Mus musculus Rest, RE1-silencing transcription factor

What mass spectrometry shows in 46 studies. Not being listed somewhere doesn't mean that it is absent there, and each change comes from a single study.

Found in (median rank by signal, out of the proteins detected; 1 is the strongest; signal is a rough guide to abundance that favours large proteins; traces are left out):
- T cells [rank 980 of 6100 (1 study)]
- late 2-cell embryo [rank 2200 of 5200 (2 studies, 1400 to 3000)]
- embryonic stem cells [rank 3200 of 6100 (13 studies, middle half 2500 to 3500)]
- spermatogonia [rank 3000 of 4600 (1 study)]
- embryonic fibroblasts [rank 3800 of 7000 (2 studies, 2300 to 5300)]
- pluripotent stem cells [rank 4300 of 7000 (1 study)]
- Th17 cells [rank 4100 of 6000 (1 study)]
- blood progenitor cells [rank 5300 of 8300 (1 study)]

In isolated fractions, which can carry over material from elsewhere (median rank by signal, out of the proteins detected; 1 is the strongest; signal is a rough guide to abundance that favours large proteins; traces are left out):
- embryonic stem cells, nucleus [rank 990 of 4900 (2 studies, 850 to 1100)]
- embryonic stem cells, chromatin [rank 950 of 3200 (3 studies, 720 to 1500)]
- embryonic stem cells, nuclear extract [rank 1000 of 3800 (1 study)]
- pluripotent stem cells, chromatin [rank 1500 of 5600 (1 study)]

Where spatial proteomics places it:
- nuclear chromatin [E14TG2a cells]
- chromatin [E14TG2a cells]

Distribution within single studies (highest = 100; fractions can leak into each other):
- fractions of neural stem cells: nucleus 100, whole 10

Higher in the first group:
- B cells purified from lymph nodes of adult C57BL/6 mice | anti-CD40 + IL-4 (40 h) vs naive | 1.7-fold (n=3)
- mouse E14Tg2a embryonic stem cells | epiblast-like stem cells (72 h) vs 2iL ground state | 1.8-fold (n=3)
- mouse E14Tg2a embryonic stem cells | 2iL to serum/LIF for 3 days vs 2iL | 1.8-fold (n=3)
- primary hepatocytes isolated from mouse liver, cultured | Lrrc58 siRNA B vs scramble siRNA | 1.4-fold (n=5)
- mouse oocytes and preimplantation embryos | late 1-cell embryo vs MII oocyte | 1.7-fold (n=3)
- mouse oocytes and preimplantation embryos | late 2-cell embryo vs late 1-cell embryo | 1.9-fold (n=3)
- oocytes isolated from mouse ovaries | postnatal day 5 vs day 2 | 2.2-fold (n=6)

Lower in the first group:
- splenic CD23+ B cells from mice, purified and stimulated in vitro | TLR9 ligand added vs none, in Rock1 knockout B cells stimulated with anti-IgM and anti-CD40 | 1.3-fold (n=4)
- mouse embryonic fibroblasts and early iPSC colonies during reprogramming with Yamanaka factors | day 3 vs day 0 of reprogramming, CYLD-deficient | 2-fold (n=3)
- mouse embryonic fibroblasts with wild-type eIF2α (S/S) | 200 nM halofuginone (5 h) vs untreated, in eIF2α S/S cells | 1.4-fold (n=2)
- mouse embryonic fibroblasts with non-phosphorylatable eIF2α (S51A, A/A) | 200 nM halofuginone (5 h) vs untreated, in eIF2α A/A cells | 1.6-fold (n=2)
- mouse embryonic stem cell-derived gastruloids | 72 h vs 0 h | 1.5-fold (n=3)
- mouse embryonic stem cell-derived gastruloids | 120 h vs 0 h | 1.8-fold (n=3)
- cultured primary mouse mast cells | IgE, IL-4 and IL-33 vs untreated | 1.6-fold (n=4)
- oocytes isolated from mouse ovaries | postnatal day 21 vs day 15 | 1.7-fold (n=6)

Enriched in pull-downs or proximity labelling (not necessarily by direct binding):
- nuclear extracts of mouse embryonic stem cells incubated with beads | Klf2 pull-down vs control pull-down | 2.5-fold (n=2, technical repeats)
- streptavidin pull-downs of nuclear lysates from mouse embryonic stem cells expressing BASU-tagged constructs | CBX1 reader-BASU pull-down vs nuclear BASU alone | quantified only in CBX1 reader (n=4)
- streptavidin pull-downs from mouse embryonic stem cells stably expressing BirA* fusion proteins | BirA*-LSD1 pull-down vs BirA*-NLS, retinoic acid for 24 h | 4.6-fold (n=4)
- ChIP pull-downs of crosslinked chromatin from mouse R1E embryonic stem cells | TRF2 ChIP vs IgG ChIP | 2.9-fold (n=4)

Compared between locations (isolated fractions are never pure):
- mouse neural stem cells | nucleus vs whole cell input | 6.8-fold higher (n=4)
- mouse neural stem cells | nucleus vs cytosol | quantified only in nucleus (n=4)

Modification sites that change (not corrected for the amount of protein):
- S672 phosphorylation (Q8VIG1): mouse embryonic stem cells grown in SILAC medium | etoposide (0.5 µM, 4 h) vs untreated | 2.6-fold lower (n=2)
- S760 phosphorylation (Q8VIG1): Erk1-knockout, Erk2-null mouse embryonic stem cells expressing analogue-sensitive Erk2 Q103A and inducible cRAF-ErT2 | 1-NM-PP1 vs DMSO pretreatment, both with 4OHT induction | 1.4-fold lower (n=3)
- S848 phosphorylation (Q8VIG1): mouse Ba/F3 pro-B cells expressing JAK2 | JAK2 V617F vs wild-type JAK2, both untreated | quantified only in V617F untreated (n=4)
- S848 phosphorylation (Q8VIG1): mouse Ba/F3 pro-B cells expressing JAK2 | ruxolitinib and EPO vs EPO alone, wild-type JAK2 | quantified only in WT RUX+EPO (n=4)
- S848 phosphorylation (Q8VIG1): mouse embryonic stem cells (E14TG2a) differentiated towards epiblast-like cells | 72 h of epiblast-like cell induction vs untreated | 2.2-fold lower (n=4)
- S848 phosphorylation (Q8VIG1): mouse embryonic stem cells grown in SILAC medium | etoposide (0.5 µM, 4 h) vs untreated | 1.7-fold lower (n=2)
- S867 phosphorylation (Q8VIG1): mouse embryonic stem cells (E14TG2a) differentiated towards epiblast-like cells | 72 h of epiblast-like cell induction vs untreated | 4.5-fold lower (n=4)
- T953 phosphorylation (Q8VIG1): mouse 3T3-L1 adipocytes differentiated in culture | insulin (100 nM, 10 min) vs no insulin, in dexamethasone-treated cells | 3.2-fold higher (n=4)
- T953 phosphorylation (Q8VIG1): mouse Ba/F3 pro-B cells expressing JAK2 | JAK2 V617F vs wild-type JAK2, both untreated | quantified only in V617F untreated (n=4)